OJ1065_B06.19-1 (Chlorophyll a-b binding protein, chloroplastic) in Oryza sativa

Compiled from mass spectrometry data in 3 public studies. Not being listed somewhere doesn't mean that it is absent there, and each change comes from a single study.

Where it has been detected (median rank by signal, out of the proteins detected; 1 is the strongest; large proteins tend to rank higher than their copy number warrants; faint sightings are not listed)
- seedling  no. 1900 of 4200 (1 study)

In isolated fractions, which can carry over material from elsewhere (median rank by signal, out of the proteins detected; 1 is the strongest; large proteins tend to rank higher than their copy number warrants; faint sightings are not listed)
- chloroplasts, membranes  no. 47 of 440 (1 study)
- leaf, plasma membrane  no. 580 of 2000 (1 study)